Protein content of nuclear extracts from human HCT116 colorectal cancer cells [1-440 of 3521]

HCT116 human colorectal carcinoma cells were grown in light or heavy SILAC medium, then briefly treated with either DMSO or OTS964, an inhibitor of the splicing-regulating kinase CDK11. Nuclei were separated after gentle lysis in a low-detergent buffer, then lysed in RIPA buffer with sonication. Equal amounts of extract from treated and control cells were mixed, so this profile reflects the combined nuclear extract rather than either condition alone.

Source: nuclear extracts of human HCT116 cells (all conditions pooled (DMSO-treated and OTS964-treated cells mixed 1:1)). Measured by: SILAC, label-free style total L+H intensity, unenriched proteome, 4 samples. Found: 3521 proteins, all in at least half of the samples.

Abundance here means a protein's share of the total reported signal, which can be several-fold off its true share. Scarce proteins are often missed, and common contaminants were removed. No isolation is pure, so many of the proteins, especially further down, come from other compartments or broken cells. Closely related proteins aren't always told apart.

Actin, cytoplasmic 2 (ACTG1) — 33000 ppm
Histone H2B type 1-D (H2BC5/H2BC14/H2BC15/…) — 30000 ppm
Histone H4 (H4C1) — 28000 ppm
Keratin, type II cytoskeletal 8 (KRT8) — 23000 ppm
Histone H3.1 (H3C1/H3-4/H3-5) — 20000 ppm
60 kDa heat shock protein, mitochondrial (HSPD1) — 17000 ppm
Elongation factor 1-alpha 1 (EEF1A1/EEF1A1P5) — 17000 ppm
Heat shock protein HSP 90-beta (HSP90AB1) — 16000 ppm
Glyceraldehyde-3-phosphate dehydrogenase (GAPDH) — 13000 ppm
Nucleophosmin (NPM1) — 12000 ppm
Keratin, type I cytoskeletal 18 (KRT18) — 11000 ppm
Histone H2AX (H2AX) — 11000 ppm
Histone H2A type 2-A (H2AC18/H2AC14/H2AC12/…) — 11000 ppm
Keratin, type I cytoskeletal 19 (KRT19) — 9000 ppm
Heat shock cognate 71 kDa protein (HSPA8) — 8100 ppm
Heterogeneous nuclear ribonucleoproteins A2/B1 (HNRNPA2B1) — 8100 ppm
Exportin-2 (CSE1L) — 8000 ppm
Alpha-enolase (ENO1) — 7600 ppm
Histone H1.4 (H1-4/H1-3) — 7300 ppm
Annexin A2 (ANXA2/ANXA2P2) — 7300 ppm
Nucleolin (NCL) — 7300 ppm
Ezrin (EZR) — 6300 ppm
Fatty acid synthase (FASN) — 6200 ppm
Ubiquitin-ribosomal protein eS31 fusion protein (RPS27A/UBB/UBC) — 6000 ppm
Prelamin-A/C (LMNA) — 5900 ppm
Tubulin beta-4B chain (TUBB4B) — 5800 ppm
Tubulin alpha-1B chain (TUBA1B) — 5800 ppm
Heterogeneous nuclear ribonucleoprotein A1 (HNRNPA1) — 5500 ppm
Pyruvate kinase PKM (PKM) — 5500 ppm
Elongation factor 2 (EEF2) — 5400 ppm
ATP synthase F(1) complex subunit beta, mitochondrial (ATP5F1B) — 5400 ppm
Heterogeneous nuclear ribonucleoprotein K (HNRNPK) — 5200 ppm
Heat shock protein HSP 90-alpha (HSP90AA1) — 5100 ppm
ATP synthase F(1) complex subunit alpha, mitochondrial (ATP5F1A) — 5100 ppm
Plectin (PLEC) — 5100 ppm
Peptidyl-prolyl cis-trans isomerase A (PPIA) — 5000 ppm
Heterogeneous nuclear ribonucleoprotein U (HNRNPU) — 5000 ppm
X-ray repair cross-complementing protein 5 (XRCC5) — 4300 ppm
Heterogeneous nuclear ribonucleoprotein M (HNRNPM) — 4100 ppm
Stress-70 protein, mitochondrial (HSPA9) — 4100 ppm
Polypyrimidine tract-binding protein 1 (PTBP1) — 4000 ppm
14-3-3 protein zeta/delta (YWHAZ) — 3900 ppm
DNA-dependent protein kinase catalytic subunit (PRKDC) — 3800 ppm
Fructose-bisphosphate aldolase A (ALDOA) — 3500 ppm
Malate dehydrogenase, mitochondrial (MDH2) — 3500 ppm
10 kDa heat shock protein, mitochondrial (HSPE1) — 3500 ppm
X-ray repair cross-complementing protein 6 (XRCC6) — 3500 ppm
Heterogeneous nuclear ribonucleoproteins C1/C2 (HNRNPC) — 3400 ppm
ADP/ATP translocase 3 (SLC25A6) — 3300 ppm
Peroxiredoxin-1 (PRDX1) — 3200 ppm
Leucine-rich PPR motif-containing protein, mitochondrial (LRPPRC) — 3100 ppm
Actin, alpha skeletal muscle (ACTA1/ACTC1/ACTA2/…) — 3100 ppm
ATP-dependent RNA helicase A (DHX9) — 3100 ppm
Alpha-actinin-4 (ACTN4) — 3000 ppm
Clathrin heavy chain 1 (CLTC) — 3000 ppm
L-lactate dehydrogenase A chain (LDHA) — 3000 ppm
Histone H3.3 (H3-3A) — 3000 ppm
Transcription intermediary factor 1-beta (TRIM28) — 2900 ppm
Calnexin (CANX) — 2700 ppm
Large ribosomal subunit protein uL4 (RPL4) — 2600 ppm
Heterogeneous nuclear ribonucleoprotein H (HNRNPH1) — 2500 ppm
Myosin-9 (MYH9) — 2500 ppm
Annexin A1 (ANXA1) — 2500 ppm
Endoplasmic reticulum chaperone BiP (HSPA5) — 2500 ppm
Filamin-A (FLNA) — 2400 ppm
Transketolase (TKT) — 2400 ppm
Elongation factor Tu, mitochondrial (TUFM) — 2300 ppm
Heterogeneous nuclear ribonucleoprotein L (HNRNPL) — 2300 ppm
L-lactate dehydrogenase B chain (LDHB) — 2300 ppm
Galectin-1 (LGALS1) — 2300 ppm
Spliceosome RNA helicase DDX39B (DDX39B) — 2300 ppm
Membrane-associated tyrosine- and threonine-specific cdc2-inhibitory kinase (PKMYT1) — 2300 ppm
Protein S100-A6 (S100A6) — 2200 ppm
Splicing factor, proline- and glutamine-rich (SFPQ) — 2200 ppm
Probable ATP-dependent RNA helicase DDX5 (DDX5) — 2200 ppm
Neuroblast differentiation-associated protein AHNAK (AHNAK) — 2200 ppm
Prohibitin-2 (PHB2) — 2200 ppm
Interleukin enhancer-binding factor 3 (ILF3) — 2100 ppm
Triosephosphate isomerase (TPI1) — 2100 ppm
Endoplasmin (HSP90B1) — 2000 ppm
Poly [ADP-ribose] polymerase 1 (PARP1) — 2000 ppm
Heterogeneous nuclear ribonucleoprotein A0 (HNRNPA0) — 2000 ppm
Elongation factor 1-gamma (EEF1G) — 2000 ppm
Heat shock 70 kDa protein 1B (HSPA1B/HSPA1A) — 2000 ppm
Non-POU domain-containing octamer-binding protein (NONO) — 1900 ppm
Heterogeneous nuclear ribonucleoprotein A3 (HNRNPA3) — 1900 ppm
T-complex protein 1 subunit beta (CCT2) — 1900 ppm
Heterogeneous nuclear ribonucleoprotein D0 (HNRNPD) — 1900 ppm
Profilin-1 (PFN1) — 1900 ppm
Nucleoside diphosphate kinase A (NME1) — 1900 ppm
Matrin-3 (MATR3) — 1800 ppm
Small ribosomal subunit protein eS4, X isoform (RPS4X) — 1800 ppm
Lamin-B1 (LMNB1) — 1800 ppm
T-complex protein 1 subunit theta (CCT8) — 1800 ppm
Large ribosomal subunit protein uL3 (RPL3) — 1800 ppm
Large ribosomal subunit protein P2 (RPLP2) — 1800 ppm
Prohibitin 1 (PHB1) — 1800 ppm
T-complex protein 1 subunit epsilon (CCT5) — 1800 ppm
T-complex protein 1 subunit delta (CCT4) — 1800 ppm
Pre-mRNA-processing-splicing factor 8 (PRPF8) — 1800 ppm
GTP-binding nuclear protein Ran (RAN) — 1800 ppm
T-complex protein 1 subunit gamma (CCT3) — 1800 ppm
Large ribosomal subunit protein eL6 (RPL6) — 1700 ppm
Small ribosomal subunit protein eS1 (RPS3A) — 1700 ppm
Serine hydroxymethyltransferase, mitochondrial (SHMT2) — 1700 ppm
Eukaryotic translation initiation factor 5A-1 (EIF5A/EIF5AL1) — 1700 ppm
Nucleolar RNA helicase 2 (DDX21) — 1700 ppm
T-complex protein 1 subunit eta (CCT7) — 1600 ppm
T-complex protein 1 subunit alpha (TCP1) — 1600 ppm
Transitional endoplasmic reticulum ATPase (VCP) — 1600 ppm
U5 small nuclear ribonucleoprotein 200 kDa helicase (SNRNP200) — 1600 ppm
Small ribosomal subunit protein RACK1 (RACK1) — 1600 ppm
Large ribosomal subunit protein uL30 (RPL7) — 1600 ppm
Non-selective voltage-gated ion channel VDAC1 (VDAC1) — 1600 ppm
Heterogeneous nuclear ribonucleoprotein R (HNRNPR) — 1500 ppm
Splicing factor 3B subunit 1 (SF3B1) — 1500 ppm
Protein disulfide-isomerase (P4HB) — 1500 ppm
T-complex protein 1 subunit zeta (CCT6A) — 1500 ppm
Eukaryotic initiation factor 4A-I (EIF4A1) — 1500 ppm
Cofilin-1 (CFL1) — 1500 ppm
Dolichyl-diphosphooligosaccharide--protein glycosyltransferase subunit 1 (RPN1) — 1500 ppm
Small ribosomal subunit protein uS2 (RPSA/RPSA2) — 1500 ppm
Non-selective voltage-gated ion channel VDAC2 (VDAC2) — 1500 ppm
Large ribosomal subunit protein uL10 (RPLP0) — 1400 ppm
Small ribosomal subunit protein uS4 (RPS9) — 1400 ppm
Histone H2B type 2-E (H2BC21/H2BC3/H2BC17/…) — 1400 ppm
Heat shock protein 75 kDa, mitochondrial (TRAP1) — 1400 ppm
Small ribosomal subunit protein uS3 (RPS3) — 1400 ppm
Leucine-rich repeat-containing protein 59 (LRRC59) — 1400 ppm
Proliferation-associated protein 2G4 (PA2G4) — 1400 ppm
Eukaryotic initiation factor 4A-III (EIF4A3) — 1400 ppm
Large ribosomal subunit protein uL1 (RPL10A) — 1300 ppm
FACT complex subunit SPT16 (SUPT16H) — 1300 ppm
Protein disulfide-isomerase A3 (PDIA3) — 1300 ppm
Large ribosomal subunit protein eL13 (RPL13) — 1300 ppm
Stress-induced-phosphoprotein 1 (STIP1) — 1300 ppm
Thioredoxin-dependent peroxide reductase, mitochondrial (PRDX3) — 1300 ppm
Large ribosomal subunit protein eL8 (RPL7A) — 1300 ppm
Far upstream element-binding protein 2 (KHSRP) — 1300 ppm
DNA topoisomerase 1 (TOP1) — 1300 ppm
Tubulin beta chain (TUBB) — 1300 ppm
Heterogeneous nuclear ribonucleoprotein Q (SYNCRIP) — 1300 ppm
Phosphoglycerate kinase 1 (PGK1) — 1300 ppm
Complement component 1 Q subcomponent-binding protein, mitochondrial (C1QBP) — 1200 ppm
Solute carrier family 25 member 3 (SLC25A3) — 1200 ppm
Proliferating cell nuclear antigen (PCNA) — 1200 ppm
Protein SET (SET/SETSIP) — 1200 ppm
Cytochrome b5 type B (CYB5B) — 1200 ppm
Peptidyl-prolyl cis-trans isomerase B (PPIB) — 1200 ppm
Amino acid transporter heavy chain SLC3A2 (SLC3A2) — 1200 ppm
High mobility group protein B1 (HMGB1) — 1200 ppm
Large ribosomal subunit protein P1 (RPLP1) — 1200 ppm
Small ribosomal subunit protein uS5 (RPS2) — 1200 ppm
Histone H3-7 (H3-7) — 1200 ppm
Small nuclear ribonucleoprotein Sm D1 (SNRPD1) — 1200 ppm
Sodium/potassium-transporting ATPase subunit alpha-1 (ATP1A1) — 1100 ppm
Large ribosomal subunit protein uL18 (RPL5) — 1100 ppm
14-3-3 protein epsilon (YWHAE) — 1100 ppm
Aspartate aminotransferase, mitochondrial (GOT2) — 1100 ppm
Palmitoyl-protein thioesterase ABHD10, mitochondrial (ABHD10) — 1100 ppm
Small ribosomal subunit protein eS8 (RPS8) — 1100 ppm
Interleukin enhancer-binding factor 2 (ILF2) — 1100 ppm
Heterogeneous nuclear ribonucleoprotein F (HNRNPF) — 1100 ppm
High mobility group protein HMG-I/HMG-Y (HMGA1) — 1100 ppm
Heat shock 70 kDa protein 4 (HSPA4) — 1100 ppm
Proliferation marker protein Ki-67 (MKI67) — 1100 ppm
Small ribosomal subunit protein eS12 (RPS12) — 1100 ppm
Nucleolar and coiled-body phosphoprotein 1 (NOLC1) — 1100 ppm
Splicing factor 3B subunit 3 (SF3B3) — 1000 ppm
THO complex subunit 4 (ALYREF) — 1000 ppm
Polyadenylate-binding protein 1 (PABPC1) — 1000 ppm
Dolichyl-diphosphooligosaccharide--protein glycosyltransferase subunit 2 (RPN2) — 1000 ppm
Calmodulin-3 (CALM3/CALM2/CALM1) — 1000 ppm
Creatine kinase B-type (CKB) — 990 ppm
Prothymosin alpha (PTMA) — 990 ppm
Large ribosomal subunit protein uL2 (RPL8) — 990 ppm
Dipeptidyl peptidase 2 (DPP7) — 980 ppm
Small nuclear ribonucleoprotein Sm D2 (SNRPD2) — 980 ppm
Elongation factor 1-delta (EEF1D) — 980 ppm
Ribosomal L1 domain-containing protein 1 (RSL1D1) — 970 ppm
Large ribosomal subunit protein eL18 (RPL18) — 970 ppm
Large ribosomal subunit protein eL27 (RPL27) — 960 ppm
Heat shock protein beta-1 (HSPB1) — 960 ppm
Filamin-B (FLNB) — 960 ppm
A-kinase anchor protein 12 (AKAP12) — 960 ppm
rRNA 2'-O-methyltransferase fibrillarin (FBL) — 960 ppm
Poly(rC)-binding protein 1 (PCBP1) — 950 ppm
Large ribosomal subunit protein uL11 (RPL12) — 950 ppm
Small ribosomal subunit protein uS17 (RPS11) — 950 ppm
Small ribosomal subunit protein uS13 (RPS18) — 940 ppm
Ubiquitin-like modifier-activating enzyme 1 (UBA1) — 940 ppm
Large ribosomal subunit protein uL14 (RPL23) — 940 ppm
DNA replication licensing factor MCM6 (MCM6) — 940 ppm
Fascin (FSCN1) — 920 ppm
Small ribosomal subunit protein uS9 (RPS16) — 920 ppm
Calreticulin (CALR) — 900 ppm
Importin subunit beta-1 (KPNB1) — 900 ppm
Histone H2A.V (H2AZ2/H2AZ1) — 900 ppm
Sarcoplasmic/endoplasmic reticulum calcium ATPase 2 (ATP2A2) — 890 ppm
Protein arginine N-methyltransferase 1 (PRMT1) — 880 ppm
ATP-dependent RNA helicase DHX15 (DHX15) — 880 ppm
Large ribosomal subunit protein eL14 (RPL14) — 870 ppm
Large ribosomal subunit protein eL30 (RPL30) — 870 ppm
Large ribosomal subunit protein uL22 (RPL17) — 860 ppm
Pre-mRNA-processing factor 19 (PRPF19) — 860 ppm
DNA replication licensing factor MCM4 (MCM4) — 860 ppm
Splicing factor 3B subunit 2 (SF3B2) — 850 ppm
Histone-binding protein RBBP4 (RBBP4) — 850 ppm
DNA replication licensing factor MCM3 (MCM3) — 850 ppm
116 kDa U5 small nuclear ribonucleoprotein component (EFTUD2) — 840 ppm
Nucleolar protein 58 (NOP58) — 840 ppm
Nucleolar protein 56 (NOP56) — 830 ppm
ATP synthase peripheral stalk subunit OSCP, mitochondrial (ATP5PO) — 820 ppm
Large ribosomal subunit protein uL16 (RPL10) — 820 ppm
Large ribosomal subunit protein uL6 (RPL9) — 810 ppm
Small ribosomal subunit protein uS15 (RPS13) — 810 ppm
Hsp90 co-chaperone Cdc37 (CDC37) — 810 ppm
Small ribosomal subunit protein uS7 (RPS5) — 810 ppm
Histone H1.2 (H1-2) — 810 ppm
Serine/arginine-rich splicing factor 3 (SRSF3) — 800 ppm
Lamin-B2 (LMNB2) — 800 ppm
Ornithine aminotransferase, mitochondrial (OAT) — 800 ppm
Inosine-5'-monophosphate dehydrogenase 2 (IMPDH2) — 790 ppm
Regulator of chromosome condensation (RCC1) — 790 ppm
DNA damage-binding protein 1 (DDB1) — 790 ppm
FACT complex subunit SSRP1 (SSRP1) — 790 ppm
Citrate synthase, mitochondrial (CS) — 790 ppm
DNA replication licensing factor MCM5 (MCM5) — 780 ppm
KH domain-containing, RNA-binding, signal transduction-associated protein 1 (KHDRBS1) — 780 ppm
Large ribosomal subunit protein eL20 (RPL18A) — 770 ppm
Fatty acid-binding protein 5 (FABP5) — 770 ppm
Transferrin receptor protein 1 (TFRC) — 770 ppm
Staphylococcal nuclease domain-containing protein 1 (SND1) — 770 ppm
Splicing factor U2AF 65 kDa subunit (U2AF2) — 770 ppm
DNA replication licensing factor MCM7 (MCM7) — 770 ppm
Small ribosomal subunit protein uS11 (RPS14) — 770 ppm
Bifunctional phosphoribosylaminoimidazole carboxylase/phosphoribosylaminoimidazole succinocarboxamide synthetase (PAICS) — 760 ppm
Catenin alpha-1 (CTNNA1) — 760 ppm
Small ribosomal subunit protein eS19 (RPS19) — 760 ppm
Cytochrome b-c1 complex subunit 2, mitochondrial (UQCRC2) — 750 ppm
MICOS complex subunit MIC60 (IMMT) — 740 ppm
Serine/threonine-protein phosphatase PP1-alpha catalytic subunit (PPP1CA) — 740 ppm
Lamina-associated polypeptide 2, isoform alpha (TMPO) — 740 ppm
Small ribosomal subunit protein eS7 (RPS7) — 740 ppm
ATP-citrate synthase (ACLY) — 730 ppm
Elongation factor 1-alpha 2 (EEF1A2) — 730 ppm
ELAV-like protein 1 (ELAVL1) — 730 ppm
Annexin A5 (ANXA5) — 730 ppm
Serine/arginine repetitive matrix protein 2 (SRRM2) — 720 ppm
Nuclear mitotic apparatus protein 1 (NUMA1) — 720 ppm
Small ribosomal subunit protein eS6 (RPS6) — 720 ppm
Phosphoglycerate mutase 1 (PGAM1) — 720 ppm
Chromodomain-helicase-DNA-binding protein 4 (CHD4) — 710 ppm
26S proteasome non-ATPase regulatory subunit 2 (PSMD2) — 700 ppm
Cytochrome b-c1 complex subunit 1, mitochondrial (UQCRC1) — 700 ppm
Myb-binding protein 1A (MYBBP1A) — 700 ppm
Glucose-6-phosphate isomerase (GPI) — 690 ppm
Elongation factor 1-beta (EEF1B2) — 690 ppm
Ras GTPase-activating protein-binding protein 1 (G3BP1) — 680 ppm
Eukaryotic translation initiation factor 3 subunit A (EIF3A) — 680 ppm
Y-box-binding protein 1 (YBX1) — 680 ppm
Dolichyl-diphosphooligosaccharide--protein glycosyltransferase 48 kDa subunit (DDOST) — 680 ppm
Adenosylhomocysteinase (AHCY) — 680 ppm
Peptidyl-prolyl cis-trans isomerase FKBP4 (FKBP4) — 670 ppm
Thioredoxin (TXN) — 670 ppm
iRT-fusion-cRAP — 670 ppm
Glutathione S-transferase P (GSTP1) — 670 ppm
Chromobox protein homolog 3 (CBX3) — 670 ppm
Large ribosomal subunit protein uL13 (RPL13A) — 670 ppm
Core histone macro-H2A.1 (MACROH2A1) — 670 ppm
Large ribosomal subunit protein eL15 (RPL15) — 660 ppm
Protein RRP5 homolog (PDCD11) — 660 ppm
Small ribosomal subunit protein uS10 (RPS20) — 660 ppm
Small ribosomal subunit protein uS8 (RPS15A) — 660 ppm
Small nuclear ribonucleoprotein-associated protein N (SNRPN/SNRPB) — 650 ppm
Ras-related protein Rab-1A (RAB1A) — 650 ppm
DNA replication licensing factor MCM2 (MCM2) — 640 ppm
Enhancer of rudimentary homolog (ERH) — 640 ppm
E3 SUMO-protein ligase RanBP2 (RANBP2) — 630 ppm
Large ribosomal subunit protein eL33 (RPL35A) — 630 ppm
Delta-1-pyrroline-5-carboxylate synthase (ALDH18A1) — 630 ppm
26S proteasome non-ATPase regulatory subunit 11 (PSMD11) — 630 ppm
High mobility group protein B2 (HMGB2) — 630 ppm
Heat shock protein 105 kDa (HSPH1) — 620 ppm
Myoferlin (MYOF) — 620 ppm
Ras GTPase-activating-like protein IQGAP1 (IQGAP1) — 620 ppm
Nucleoside diphosphate kinase B (NME2/NME2P1) — 620 ppm
SERPINE1 mRNA-binding protein 1 (SERBP1) — 610 ppm
Neutral alpha-glucosidase AB (GANAB) — 610 ppm
Prostaglandin E synthase 3 (PTGES3) — 610 ppm
RNA cytidine acetyltransferase (NAT10) — 600 ppm
Large ribosomal subunit protein uL23 (RPL23A) — 600 ppm
Large ribosomal subunit protein eL21 (RPL21) — 600 ppm
Splicing factor 3A subunit 1 (SF3A1) — 600 ppm
Serine/arginine-rich splicing factor 1 (SRSF1) — 600 ppm
Macrophage migration inhibitory factor (MIF) — 590 ppm
Small ribosomal subunit protein eS17 (RPS17) — 590 ppm
Large ribosomal subunit protein eL32 (RPL32) — 580 ppm
Spectrin alpha chain, non-erythrocytic 1 (SPTAN1) — 580 ppm
Heterogeneous nuclear ribonucleoprotein A/B (HNRNPAB) — 580 ppm
Large ribosomal subunit protein uL5 (RPL11) — 580 ppm
RuvB-like 1 (RUVBL1) — 580 ppm
Protein RCC2 (RCC2) — 580 ppm
Eukaryotic translation initiation factor 3 subunit B (EIF3B) — 580 ppm
Chloride intracellular channel protein 1 (CLIC1) — 580 ppm
Histone H1.0 (H1-0) — 570 ppm
Double-stranded RNA-specific adenosine deaminase (ADAR) — 570 ppm
Small nuclear ribonucleoprotein Sm D3 (SNRPD3) — 570 ppm
Poly(rC)-binding protein 2 (PCBP2) — 570 ppm
Dihydrolipoyl dehydrogenase, mitochondrial (DLD) — 570 ppm
Acetyl-CoA carboxylase 1 (ACACA) — 560 ppm
Serine/arginine-rich splicing factor 7 (SRSF7) — 560 ppm
3-hydroxyacyl-CoA dehydrogenase type-2 (HSD17B10) — 560 ppm
Spectrin beta chain, non-erythrocytic 1 (SPTBN1) — 560 ppm
Pyrroline-5-carboxylate reductase 1, mitochondrial (PYCR1) — 550 ppm
Heat shock 70 kDa protein 6 (HSPA6/HSPA7) — 550 ppm
Copine-3 (CPNE3) — 550 ppm
26S proteasome non-ATPase regulatory subunit 1 (PSMD1) — 550 ppm
U1 small nuclear ribonucleoprotein 70 kDa (SNRNP70) — 540 ppm
Large ribosomal subunit protein uL24 (RPL26) — 540 ppm
ATP synthase F(1) complex subunit gamma, mitochondrial (ATP5F1C) — 540 ppm
Peroxiredoxin-6 (PRDX6) — 540 ppm
Protein disulfide-isomerase A4 (PDIA4) — 540 ppm
Small ribosomal subunit protein eS25 (RPS25) — 540 ppm
SWI/SNF-related matrix-associated actin-dependent regulator of chromatin subfamily A member 5 (SMARCA5) — 530 ppm
Serine/threonine-protein phosphatase 2A 65 kDa regulatory subunit A alpha isoform (PPP2R1A) — 530 ppm
DNA repair nuclease/redox regulator APEX1 (APEX1) — 530 ppm
Nucleoprotein TPR (TPR) — 530 ppm
ATP synthase peripheral stalk subunit b, mitochondrial (ATP5PB) — 530 ppm
Heterochromatin protein 1-binding protein 3 (HP1BP3) — 520 ppm
Cell cycle and apoptosis regulator protein 2 (CCAR2) — 520 ppm
Large ribosomal subunit protein eL24 (RPL24) — 520 ppm
Translationally-controlled tumor protein (TPT1) — 520 ppm
Putative heat shock protein HSP 90-beta 4 (HSP90AB4P) — 520 ppm
Cytochrome c oxidase subunit 4 isoform 1, mitochondrial (COX4I1) — 520 ppm
Cytoplasmic dynein 1 heavy chain 1 (DYNC1H1) — 510 ppm
Stalled ribosome sensor GCN1 (GCN1) — 510 ppm
Exportin-1 (XPO1) — 510 ppm
Junction plakoglobin (JUP) — 510 ppm
Parkinson disease protein 7 (PARK7) — 510 ppm
Large ribosomal subunit protein eL28 (RPL28) — 510 ppm
Small nuclear ribonucleoprotein F (SNRPF) — 510 ppm
RuvB-like 2 (RUVBL2) — 500 ppm
Lon protease homolog, mitochondrial (LONP1) — 500 ppm
Acetyl-CoA acetyltransferase, mitochondrial (ACAT1) — 500 ppm
Large ribosomal subunit protein eL19 (RPL19) — 500 ppm
HEAT repeat-containing protein 1 (HEATR1) — 500 ppm
Poly(U)-binding-splicing factor PUF60 (PUF60) — 500 ppm
Catenin delta-1 (CTNND1) — 500 ppm
RNA-binding motif protein, X chromosome (RBMX) — 490 ppm
Large ribosomal subunit protein eL34 (RPL34) — 490 ppm
Thyroid hormone receptor-associated protein 3 (THRAP3) — 490 ppm
GTP-binding protein 4 (GTPBP4) — 490 ppm
Ras-related protein Rab-7a (RAB7A) — 490 ppm
Drebrin (DBN1) — 490 ppm
Guanine nucleotide-binding protein G(i) subunit alpha-2 (GNAI2) — 490 ppm
Trifunctional enzyme subunit alpha, mitochondrial (HADHA) — 490 ppm
ADP/ATP translocase 2 (SLC25A5) — 480 ppm
Cytochrome c oxidase subunit 2 (MT-CO2) — 480 ppm
Electron transfer flavoprotein subunit alpha, mitochondrial (ETFA) — 480 ppm
Scaffold attachment factor B1 (SAFB) — 480 ppm
Cytoskeleton-associated protein 4 (CKAP4) — 470 ppm
Guanine nucleotide-binding protein G(I)/G(S)/G(T) subunit beta-2 (GNB2) — 470 ppm
26S proteasome regulatory subunit 7 (PSMC2) — 470 ppm
ATP-dependent RNA helicase DDX3X (DDX3X) — 470 ppm
NADH-cytochrome b5 reductase 3 (CYB5R3) — 470 ppm
Calcyclin-binding protein (CACYBP) — 470 ppm
NHP2-like protein 1 (SNU13) — 470 ppm
ATP synthase peripheral stalk subunit d, mitochondrial (ATP5PD) — 470 ppm
Annexin A6 (ANXA6) — 460 ppm
Cullin-associated NEDD8-dissociated protein 1 (CAND1) — 460 ppm
Small ribosomal subunit protein eS24 (RPS24) — 460 ppm
14-3-3 protein gamma (YWHAG) — 460 ppm
Ribosome biogenesis protein BRX1 homolog (BRIX1) — 460 ppm
Glutamate dehydrogenase 1, mitochondrial (GLUD1/GLUD2) — 460 ppm
Small ribosomal subunit protein eS10 (RPS10) — 460 ppm
RNA-binding protein 14 (RBM14) — 460 ppm
Eukaryotic translation initiation factor 4 gamma 1 (EIF4G1) — 460 ppm
Serpin H1 (SERPINH1) — 460 ppm
Peroxiredoxin-2 (PRDX2) — 450 ppm
14-3-3 protein sigma (SFN) — 450 ppm
Succinate dehydrogenase [ubiquinone] flavoprotein subunit, mitochondrial (SDHA) — 450 ppm
Moesin (MSN) — 450 ppm
Flap endonuclease 1 (FEN1) — 450 ppm
Basigin (BSG) — 440 ppm
Vesicle-associated membrane protein-associated protein A (VAPA) — 440 ppm
Ribosome-binding protein 1 (RRBP1) — 440 ppm
14-3-3 protein theta (YWHAQ) — 440 ppm
Far upstream element-binding protein 1 (FUBP1) — 440 ppm
Stomatin-like protein 2, mitochondrial (STOML2) — 430 ppm
Bifunctional glutamate/proline--tRNA ligase (EPRS1) — 430 ppm
Large ribosomal subunit protein eL36 (RPL36) — 430 ppm
Probable ATP-dependent RNA helicase DDX46 (DDX46) — 430 ppm
Glycerol-3-phosphate dehydrogenase, mitochondrial (GPD2) — 430 ppm
Barrier-to-autointegration factor (BANF1) — 430 ppm
ATP-dependent RNA helicase DDX18 (DDX18) — 430 ppm
Eukaryotic translation initiation factor 2 subunit 3 (EIF2S3/EIF2S3B) — 430 ppm
Small ribosomal subunit protein uS19 (RPS15) — 420 ppm
Importin-5 (IPO5) — 420 ppm
Heterogeneous nuclear ribonucleoprotein D-like (HNRNPDL) — 420 ppm
Valine--tRNA ligase (VARS1) — 420 ppm
Serine/arginine-rich splicing factor 2 (SRSF2) — 420 ppm
Proteasome subunit alpha type-1 (PSMA1) — 420 ppm
Probable ATP-dependent RNA helicase DDX17 (DDX17) — 420 ppm
Large ribosomal subunit protein uL29 (RPL35) — 420 ppm
Bifunctional methylenetetrahydrofolate dehydrogenase/cyclohydrolase, mitochondrial (MTHFD2) — 420 ppm
Integrin beta-1 (ITGB1) — 420 ppm
Non-selective voltage-gated ion channel VDAC3 (VDAC3) — 410 ppm
14-3-3 protein beta/alpha (YWHAB) — 410 ppm
Annexin A3 (ANXA3) — 410 ppm
ATPase family AAA domain-containing protein 3A (ATAD3A) — 410 ppm
Histone deacetylase 1 (HDAC1) — 410 ppm
Splicing factor U2AF 35 kDa subunit (U2AF1) — 410 ppm
Serine/arginine-rich splicing factor 6 (SRSF6) — 410 ppm
Large ribosomal subunit protein uL15 (RPL27A) — 400 ppm
Tropomyosin alpha-4 chain (TPM4) — 400 ppm
Small ribosomal subunit protein uS12 (RPS23) — 400 ppm
Casein kinase II subunit alpha (CSNK2A1/CSNK2A3) — 400 ppm
Bcl-2-associated transcription factor 1 (BCLAF1) — 400 ppm
Catenin beta-1 (CTNNB1) — 400 ppm
Inorganic pyrophosphatase (PPA1) — 400 ppm
Septin-9 (SEPTIN9) — 400 ppm
Single-stranded DNA-binding protein, mitochondrial (SSBP1) — 400 ppm
NADH-ubiquinone oxidoreductase 75 kDa subunit, mitochondrial (NDUFS1) — 400 ppm
Perilipin-3 (PLIN3) — 390 ppm
Oxygen-dependent coproporphyrinogen-III oxidase, mitochondrial (CPOX) — 390 ppm
Heterogeneous nuclear ribonucleoprotein U-like protein 2 (HNRNPUL2) — 390 ppm
C-1-tetrahydrofolate synthase, cytoplasmic (MTHFD1) — 390 ppm
Ras-related protein Rap-2c (RAP2C) — 390 ppm
Acidic leucine-rich nuclear phosphoprotein 32 family member A (ANP32A) — 390 ppm
Cytochrome c oxidase subunit 5A, mitochondrial (COX5A) — 390 ppm
Protein disulfide-isomerase A6 (PDIA6) — 380 ppm
ATP-dependent 6-phosphofructokinase, platelet type (PFKP) — 380 ppm
Splicing factor 1 (SF1) — 380 ppm
Eukaryotic translation initiation factor 6 (EIF6) — 380 ppm
Rab GDP dissociation inhibitor beta (GDI2) — 380 ppm
Adenylyl cyclase-associated protein 1 (CAP1) — 380 ppm
Integrin beta-4 (ITGB4) — 380 ppm
Alpha-actinin-1 (ACTN1) — 380 ppm
CD44 antigen (CD44) — 380 ppm

Histones, nucleophosmin, nucleolin and several hnRNPs rank high, as expected for nuclei. Actin, glycolytic enzymes, heat shock proteins and mitochondrial proteins such as HSPD1 and ATP synthase subunits are also abundant, so the fraction carries substantial cytoplasmic and mitochondrial material. Keratins 8, 18 and 19 are the simple-epithelial keratins normally expressed by colorectal carcinoma cells.